deoxyDHCer 22:0

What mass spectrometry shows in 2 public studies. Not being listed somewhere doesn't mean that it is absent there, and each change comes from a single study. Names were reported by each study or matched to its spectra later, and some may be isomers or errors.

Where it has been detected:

epididymal adipose tissue (Mus musculus); 1 study
cerebral cortex (Mus musculus); 1 study
liver (Mus musculus); 1 study
skeletal muscle (Mus musculus); 1 study

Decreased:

liver of male C57BL/6J mice | aged (112 weeks) vs young (8 weeks) | 1.7× (n=5)